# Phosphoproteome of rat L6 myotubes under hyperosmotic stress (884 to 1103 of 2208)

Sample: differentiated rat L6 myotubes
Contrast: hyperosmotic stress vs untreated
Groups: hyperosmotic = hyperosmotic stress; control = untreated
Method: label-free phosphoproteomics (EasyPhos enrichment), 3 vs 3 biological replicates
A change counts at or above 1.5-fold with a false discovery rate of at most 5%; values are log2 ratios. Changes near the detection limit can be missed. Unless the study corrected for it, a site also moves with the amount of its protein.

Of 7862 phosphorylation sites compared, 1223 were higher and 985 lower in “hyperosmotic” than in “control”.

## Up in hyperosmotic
symbol	residue	accession	name	log2 ratio	replicates agreeing
Ncoa7	S212	F1LWN1	Nuclear receptor coactivator 7	+1.6	3/3
Ncoa7	S209	F1LWN1	Nuclear receptor coactivator 7	+1.6	3/3
Naca	S861	M0R9L0	Nascent polypeptide associated complex subunit alpha	+1.6	3/3
Ybx3	S335	Q62764	Y-box-binding protein 3	+1.6	3/3
Tfg	S198	Q4R1A4	TRK-fused gene protein	+1.6	3/3
Ankrd11	S795	D3ZSU6	Ankyrin repeat domain-containing protein 11	+1.6	3/3
Crtc3	S4	A0A0G2K1A6	CREB regulated transcription coactivator 3	+1.6	2/2
Xirp1	S320	D4ABA9	Xin actin-binding repeat containing 1	+1.6	3/3
Sec31a	S828	Q9Z2Q1	Protein transport protein Sec31A	+1.6	3/3
Mia3	S1362	A0A0G2JVM2	MIA SH3 domain ER export factor 3	+1.6	3/3
Srgap3	S868	F1M5M9	SLIT-ROBO Rho GTPase-activating protein 3	+1.6	3/3
Dcun1d3	S17	Q4V8B2	DCN1-like protein 3	+1.6	3/3
Eps8	S662	F1M3L7	Epidermal growth factor receptor kinase substrate 8	+1.6	3/3
Ahnak2	S345	F1LUD3		+1.6	3/3
Adnp	S971	Q9JKL8	Activity-dependent neuroprotector homeobox protein	+1.6	3/3
Mtx3	S310	D3ZNK1		+1.6	3/3
Flnc	S2237	D3ZHA0	Filamin-C	+1.6	3/3
Naca	S1454	M0R9L0	Nascent polypeptide associated complex subunit alpha	+1.6	3/3
Tanc1	S1668	Q6F6B3	Protein TANC1	+1.5	3/3
Ppp1r9b	S100	O35274	Neurabin-2	+1.5	3/3
Mapk7	S721 and/or T723	P0C865	Mitogen-activated protein kinase 7	+1.5	3/3
Emd	S144	Q63190	Emerin	+1.5	3/3
Sh3pxd2a	S670	D3ZMW5		+1.5	2/2
Peg3	S674	D4AB33	Paternally-expressed gene 3 protein	+1.5	3/3
Terf2	S321	D3ZJF7	Telomeric repeat-binding factor	+1.5	3/3
Neb	S5299	F1M1J2	Nebulin	+1.5	3/3
Tns1	S638	F1LN42	Tensin 1	+1.5	3/3
Usp47	S142	F1MAA1	Ubiquitin carboxyl-terminal hydrolase	+1.5	3/3
Arhgef7	S579	O55043	Rho guanine nucleotide exchange factor 7	+1.5	3/3
Prrc2b	S1505	D3ZZ51	Proline-rich coiled-coil 2B	+1.5	3/3
Hnrnpa3	S367	Q6URK4	Heterogeneous nuclear ribonucleoprotein A3	+1.5	3/3
Maml1	S77 and/or S88	D4A930	Mastermind-like transcriptional coactivator 1	+1.5	3/3
Med1	S1419	D3ZRN2	Mediator of RNA polymerase II transcription subunit 1	+1.5	3/3
Flna	S2150	C0JPT7		+1.5	3/3
Tbc1d4	S350	D3ZGN0	TBC1 domain family member 4	+1.5	3/3
Gbf1	S1461	A0A0G2K3N1	Golgi brefeldin A resistant guanine nucleotide exchange factor 1	+1.5	3/3
Vps26b	S304	B1WBS4	VPS26 retromer complex component B	+1.5	3/3
Nes	S957	P21263	Nestin	+1.5	3/3
Rptor	S719	D3ZDU2	Regulatory associated protein of MTOR, complex 1	+1.5	3/3
Rptor	S721	D3ZDU2	Regulatory associated protein of MTOR, complex 1	+1.5	3/3
Pgm3	S64	B2RYN0	Phosphoacetylglucosamine mutase	+1.5	3/3
Atf2	T51	Q00969	Cyclic AMP-dependent transcription factor ATF-2	+1.5	3/3
Rab11fip5	S251	A0A0G2K1W1	Rab11 family-interacting protein 5	+1.5	3/3
Phactr4	S136	M0R7T1	Phosphatase and actin regulator	+1.5	3/3
Ankrd52	S1083	D4ACT4	Ankyrin repeat domain 52	+1.5	3/3
Abi1	S235	Q9QZM5	Abl interactor 1	+1.5	3/3
Flnc	S2234	D3ZHA0	Filamin-C	+1.5	3/3
Tacc2	S948	A0A0G2K598	Transforming, acidic coiled-coil containing protein 2	+1.5	3/3
Ostm1	S329	Q4QQU9	Osteoclastogenesis associated transmembrane protein 1	+1.5	3/3
Optn	S188	Q8R5M4	Optineurin	+1.5	3/3
Ube2o	S244	F1M403	Ubiquitin-conjugating enzyme E2O	+1.5	3/3
Gab2	T598	Q9EQH1	GRB2-associated-binding protein 2	+1.5	3/3
Metap2	S50	P38062	Methionine aminopeptidase 2	+1.5	3/3
Ahnak2	S333	F1LUD3		+1.5	3/3
Kank1	S328	D4AE58	KN motif and ankyrin repeat domains 1	+1.5	3/3
Cavin1	S120	P85125	Caveolae-associated protein 1	+1.5	3/3
Usp5	S783	D3ZVQ0	Ubiquitin carboxyl-terminal hydrolase	+1.5	3/3
Mustn1	S2	Q80XX4	Musculoskeletal embryonic nuclear protein 1	+1.5	3/3
Ahnak2	S490	F1LUD3		+1.5	3/3
Flnc	S2153	D3ZHA0	Filamin-C	+1.5	3/3
Zfp358	S622	D3ZRG3	Zinc finger protein 358	+1.5	3/3
Tssc4	S190	Q5XIB1	U5 small nuclear ribonucleoprotein TSSC4	+1.5	3/3
Tomm22	S15	Q75Q41	Mitochondrial import receptor subunit TOM22 homolog	+1.5	3/3
Tiprl	S267	A2VCX1	TIP41-like protein	+1.5	3/3
Cep350	S1255 and/or S1258	F1LPD3	Centrosomal protein 350	+1.5	3/3
Mustn1	T6	Q80XX4	Musculoskeletal embryonic nuclear protein 1	+1.5	3/3
Tab2	S353	Q5U303	TGF-beta-activated kinase 1 and MAP3K7-binding protein 2	+1.5	3/3
Clasp1	S584	A0A0G2JTD7	Cytoplasmic linker associated protein 1	+1.5	3/3
Reep1	S152	D4A193	Receptor expression-enhancing protein	+1.5	3/3
Cast	T173	P27321	Calpastatin	+1.5	3/3
Optn	S185	Q8R5M4	Optineurin	+1.5	3/3
Sync	S466	D3ZM91	Syncoilin, intermediate filament protein	+1.5	3/3
Pacs2	S395	D3ZJG4	Phosphofurin acidic cluster sorting protein 2	+1.5	3/3
Tcf12	S79	P51514	Transcription factor 12	+1.5	3/3
Gab2	S282	Q9EQH1	GRB2-associated-binding protein 2	+1.5	3/3
Slc20a2	S316	Q63488	Sodium-dependent phosphate transporter 2	+1.5	3/3
Arhgef6	S680	Q5XXR3	Rho guanine nucleotide exchange factor 6	+1.5	3/3
Plekhf2	S230	B1WBV4	Pleckstrin homology domain-containing family F member 2	+1.5	3/3
Cbx5	S93	B2RYU7	Cbx5 protein	+1.4	3/3
Mff	S129	Q4KM98	Mitochondrial fission factor	+1.4	3/3
Foxk1	S140	D3ZU55	Forkhead box protein K1	+1.4	3/3
Prkaa1	S508	P54645	5'-AMP-activated protein kinase catalytic subunit alpha-1	+1.4	3/3
Tiprl	S270	A2VCX1	TIP41-like protein	+1.4	3/3
Clasp2	S319	Q99JD4	CLIP-associating protein 2	+1.4	3/3
Gatad2b	S334	Q4V8E1	GATA zinc finger domain containing 2B	+1.4	3/3
CEFIP	S732	M0RD54	Cardiac-enriched FHL2-interacting protein	+1.4	3/3
Atf2	T53	Q00969	Cyclic AMP-dependent transcription factor ATF-2	+1.4	3/3
Tp53bp1	S998 and/or S1001	F1M842	TP53-binding protein 1	+1.4	3/3
Larp1	S602	F1M062	La ribonucleoprotein 1, translational regulator	+1.4	3/3
Rtn4	S407	Q9JK11	Reticulon-4	+1.4	3/3
Emd	S72	Q63190	Emerin	+1.4	3/3
Acss2	S263	G3V9U0	Propionate--CoA ligase	+1.4	3/3
Akap13	S1447	F1M3G7	A-kinase anchor protein 13	+1.4	3/3
Emd	S69	Q63190	Emerin	+1.4	3/3
Myl6b	S24	D3ZHA7		+1.4	3/3
Snx18	S190	D3ZZ38	Sorting nexin	+1.4	3/3
Ranbp10	S467	D3Z7Z5	RAN binding protein 10	+1.4	3/3
Rptor	S722	D3ZDU2	Regulatory associated protein of MTOR, complex 1	+1.4	3/3
Ptma	S2	P06302	Prothymosin alpha	+1.4	3/3
Speg	S2458 and/or S2459	Q63638	Striated muscle-specific serine/threonine-protein kinase	+1.4	2/2
Frmd4b	S629	F1LZB7	FERM domain containing 4B	+1.4	3/3
Dst	S2516	D3ZC56	Dystonin	+1.4	3/3
Prkd2	S211	Q5XIS9	Serine/threonine-protein kinase D2	+1.4	3/3
Prkd2	S214	Q5XIS9	Serine/threonine-protein kinase D2	+1.4	3/3
Otud4	S920	F1M7Q7	ubiquitinyl hydrolase 1	+1.4	3/3
Qser1	S506	D3ZMD6	Glutamine and serine rich 1	+1.4	3/3
Tex2	S270	G3V9L1	Testis expressed 2	+1.4	3/3
Tns1	S574	F1LN42	Tensin 1	+1.4	2/2
Synpo2l	T894	D3ZZ68	Synaptopodin 2-like	+1.4	3/3
CEFIP	S878	M0RD54	Cardiac-enriched FHL2-interacting protein	+1.4	3/3

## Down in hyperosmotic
symbol	residue	protein id	description	log2 ratio	replicates agreeing
Ptpdc1	S392 and/or S394	D4ACD9		-1.4	2/2
Pgrmc2	S202	Q5XIU9	Membrane-associated progesterone receptor component 2	-1.4	3/3
Kank2	S174	D3ZD05	KN motif and ankyrin repeat domain-containing protein 2	-1.4	3/3
Map1b	S1775	P15205	Microtubule-associated protein 1B	-1.4	3/3
Gpatch2l	S86 and/or S88	D3ZUP4	G patch domain containing 2-like	-1.4	3/3
Srrm2	S1417	A0A0G2K2M9	Serine/arginine repetitive matrix 2	-1.4	3/3
Hdac1	S406	Q4QQW4	Histone deacetylase 1	-1.4	3/3
Dab2ip	S785	Q6P730	Disabled homolog 2-interacting protein	-1.3	2/2
Srsf4	S289	G3V798	Serine and arginine rich splicing factor 4	-1.3	3/3
Mybl2	S239 and/or S240	D3ZLC6	MYB proto-oncogene like 2	-1.3	2/2
Cic	S1399	D4A853	Protein capicua homolog	-1.3	3/3
Cttnbp2nl	S484	D4A8X8	CTTNBP2 N-terminal like	-1.3	2/2
Amotl1	S804	F1LZQ6	Angiomotin-like 1	-1.3	3/3
Rbm10	S660	P70501	RNA-binding protein 10	-1.3	3/3
Rbm10	S658	P70501	RNA-binding protein 10	-1.3	3/3
Prkar1b	S77	P81377	cAMP-dependent protein kinase type I-beta regulatory subunit	-1.3	3/3
Ccdc88b	S1263 and/or S1266	D3ZTC4	Coiled-coil domain-containing protein 88B	-1.3	3/3
Gnl1	S33	Q6MG06	Guanine nucleotide-binding protein-like 1	-1.3	3/3
Tcf20	S673	D3ZG21	Transcription factor 20	-1.3	3/3
Ccnl1	S336	Q9R1Q2	Cyclin-L1	-1.3	3/3
Dennd4c	S1240 and/or S1244	A0A0G2K089	DENN domain containing 4C	-1.3	3/3
Kank2	T178	D3ZD05	KN motif and ankyrin repeat domain-containing protein 2	-1.3	3/3
Rbsn	S225	D3ZL11	Rabenosyn, RAB effector	-1.3	3/3
Afdn	T1341	O35889	Afadin	-1.3	3/3
Afdn	T1337	O35889	Afadin	-1.3	3/3
Srrm2	T1412	A0A0G2K2M9	Serine/arginine repetitive matrix 2	-1.3	3/3
Ube4b	S84	F1M8V2	Ubiquitin conjugation factor E4	-1.3	2/2
Upf1	S1094	F1LY19	Regulator of nonsense transcripts 1	-1.3	3/3
Flrt2	S651	D3ZTV3	Leucine-rich repeat transmembrane protein FLRT2	-1.3	2/2
Vcf1	S61 and/or S63	G3V6D5	VCP nuclear cofactor family member 1	-1.3	3/3
Tns1	S1482	F1LN42	Tensin 1	-1.3	3/3
Srsf11	S440	A0A0G2QC38	Serine and arginine rich splicing factor 11	-1.3	3/3
Cdc42ep1	S209 and/or S212	A1A5P0	Cdc42 effector protein 1	-1.3	3/3
Rapgef2	S1119	F1M386	Rap guanine nucleotide exchange factor 2	-1.3	3/3
Osbp	S254	D4A9D8	Oxysterol-binding protein	-1.3	3/3
Gphn	S207	Q03555	Gephyrin	-1.3	3/3
Map4k4	T955	A0A0G2K7W4	non-specific serine/threonine protein kinase	-1.3	3/3
Mdn1	S294	A0A096MJ27		-1.3	3/3
Arhgef17	S377 and/or S381	A0A0G2JXT9	Rho guanine nucleotide exchange factor 17	-1.3	3/3
Tpd52l2	T177	Q6PCT3	Tumor protein D54	-1.3	3/3
Osbpl3	S439	D3ZHZ3	Oxysterol-binding protein	-1.3	3/3
Cdv3	S51	Q5XIM5	Protein CDV3 homolog	-1.3	2/2
Brwd1	S1808 and/or S1810	D4AAI9	Bromodomain and WD repeat-containing protein 1	-1.3	2/2
Gphn	S201	Q03555	Gephyrin	-1.3	3/3
Pacs1	S532	O88588	Phosphofurin acidic cluster sorting protein 1	-1.3	3/3
Zfp106	T1369	A0A0G2K2F8	Zinc finger protein 106	-1.3	3/3
Phkb	S692	A0A0G2K9C8	Phosphorylase b kinase regulatory subunit	-1.3	3/3
Map1a	S384	P34926	Microtubule-associated protein 1A	-1.3	3/3
Pola2	T127	O89043	DNA polymerase alpha subunit B	-1.3	3/3
Tmem245	S16	D3ZXD8	Transmembrane protein 245	-1.3	3/3
Ddx46	S104	Q62780	Probable ATP-dependent RNA helicase DDX46	-1.3	2/2
Ddx46	S106	Q62780	Probable ATP-dependent RNA helicase DDX46	-1.3	2/2
Rbm39	S100	Q5BJP4	RNA-binding protein 39	-1.3	2/2
Zc3h13	S207 and/or S209	E9PSN4	Zinc finger CCCH type containing 13	-1.3	3/3
Frmd4a	S438	A0A0G2K2R0	FERM domain containing 4A	-1.3	3/3
Frmd4a	S442	A0A0G2K2R0	FERM domain containing 4A	-1.3	3/3
Rps6kc1	S381	D3Z991	non-specific serine/threonine protein kinase	-1.3	2/2
Rps6kc1	S385	D3Z991	non-specific serine/threonine protein kinase	-1.3	2/2
Dstn	S3	Q7M0E3	Destrin	-1.3	3/3
Ncaph2	S178	Q4V8I2	Condensin-2 complex subunit H2	-1.3	3/3
Wwtr1	S89	Q4V7E6	WW domain containing transcription regulator 1	-1.3	3/3
Sf3b1	S194	G3V7T6	Splicing factor 3B subunit 1	-1.3	2/2
Wwc3	S602	M0R8P6	WWC family member 3	-1.2	2/2
Wwc3	S598	M0R8P6	WWC family member 3	-1.2	2/2
Cybc1	S168 and/or S170	Q6AYA6	Cytochrome b-245 chaperone 1	-1.2	3/3
Ptpn12	S602	G3V7Q4	Protein-tyrosine-phosphatase	-1.2	2/2
Sltm	S376	A0A0G2K904	SAFB-like transcription modulator	-1.2	3/3
Ptpn21	S577	Q62728	Tyrosine-protein phosphatase non-receptor type 21	-1.2	3/3
Myo18a	S2010	D3ZFD0	Unconventional myosin-XVIIIa	-1.2	2/2
Dnmt1	S718	Q9Z330	DNA (cytosine-5)-methyltransferase 1	-1.2	3/3
Afap1	S669	Q8VH46	Actin filament-associated protein 1	-1.2	3/3
Tpd52l2	S180	Q6PCT3	Tumor protein D54	-1.2	3/3
Ablim1	S304	A0A0G2JW01	Actin-binding LIM protein 1	-1.2	3/3
Mki67	S2917	D4A0Y6	Marker of proliferation Ki-67	-1.2	3/3
Ccnk	S332 and/or S336	A1L1L5	Cyclin-K	-1.2	3/3
Dnttip2	S354	D3ZHM7	Deoxynucleotidyltransferase, terminal, interacting protein 2	-1.2	3/3
Abca9	S818	A0A0G2K3S4	ATP binding cassette subfamily A member 9	-1.2	2/2
Tns1	S792	F1LN42	Tensin 1	-1.2	3/3
Ralgapa1	S798	O55007	Ral GTPase-activating protein subunit alpha-1	-1.2	3/3
Baiap2	S455	Q6GMN2	BAR/IMD domain-containing adapter protein 2	-1.2	2/2
Anapc4	S777	D3ZUB7	Anaphase-promoting complex subunit 4	-1.2	3/3
Anapc4	S779	D3ZUB7	Anaphase-promoting complex subunit 4	-1.2	3/3
Sf3b1	T244 and/or T248	G3V7T6	Splicing factor 3B subunit 1	-1.2	3/3
Rb1cc1	S253	D3ZHK4	RB1-inducible coiled-coil protein 1	-1.2	3/3
Rb1cc1	S257	D3ZHK4	RB1-inducible coiled-coil protein 1	-1.2	3/3
Cdc42ep4	S116	B1WC33	CDC42 effector protein 4	-1.2	3/3
Srsf7	S194	D4A720	Serine/arginine-rich splicing factor 7	-1.2	2/2
Frmd4b	S920	F1LZB7	FERM domain containing 4B	-1.2	3/3
Ssx2ip	S313	Q8CGZ2	Afadin- and alpha-actinin-binding protein	-1.2	2/2
Prkar1b	S83	P81377	cAMP-dependent protein kinase type I-beta regulatory subunit	-1.2	3/3
Pbx2	S330	Q6MG87	Pre-B-cell leukemia transcription factor 2	-1.2	3/3
Farp1	T24	F1LYQ8	FERM, ARHGEF and pleckstrin domain-containing protein 1	-1.2	3/3
Scaf1	S693 and/or S697	Q63624	Splicing factor, arginine/serine-rich 19	-1.2	3/3
Tbc1d1	S623	D4AC16	TBC1 domain family member 1	-1.2	3/3
Carhsp1	S32	Q9WU49	Calcium-regulated heat stable protein 1	-1.2	3/3
Dst	S1985	D3ZC56	Dystonin	-1.2	3/3
Tjp2	S459	Q3ZB99	Tight junction protein 2	-1.2	3/3
Slc2a13	S624	Q921A2	Proton myo-inositol cotransporter	-1.2	2/2
Plec	S4633 and/or S4637	P30427	Plectin	-1.2	3/3
Map1b	S821	P15205	Microtubule-associated protein 1B	-1.2	3/3
Upf1	S1091	F1LY19	Regulator of nonsense transcripts 1	-1.2	3/3
Eps15l1	S253	D3ZJR1	Epidermal growth factor receptor substrate 15-like 1	-1.2	3/3
Larp6	S447 and/or S451	D3ZCR5	La ribonucleoprotein 6, translational regulator	-1.2	3/3
Slk	S645	O08815	STE20-like serine/threonine-protein kinase	-1.2	3/3
Slk	S649	O08815	STE20-like serine/threonine-protein kinase	-1.2	3/3
Cavin2	S389	Q66H98	Caveolae-associated protein 2	-1.2	3/3
Map1a	S2623	P34926	Microtubule-associated protein 1A	-1.2	3/3
Sipa1l1	S176	O35412	Signal-induced proliferation-associated 1-like protein 1	-1.2	3/3
Map1s	T658	P0C5W1	Microtubule-associated protein 1S	-1.2	3/3
Tmem245	S327	D3ZXD8	Transmembrane protein 245	-1.2	3/3